# I79_004073 (Eukaryotic translation initiation factor 2 subunit 1), Cricetulus griseus

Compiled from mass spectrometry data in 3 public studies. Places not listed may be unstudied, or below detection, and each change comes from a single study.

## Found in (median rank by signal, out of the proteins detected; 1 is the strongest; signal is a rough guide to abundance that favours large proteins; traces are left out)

CHO cells — no. 160 of 1100 (1 study)
V79 cells — no. 550 of 2200 (1 study)

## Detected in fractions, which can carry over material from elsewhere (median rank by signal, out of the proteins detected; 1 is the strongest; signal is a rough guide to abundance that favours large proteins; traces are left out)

CHO cells, subcellular fractions pooled — no. 270 of 4600 (1 study)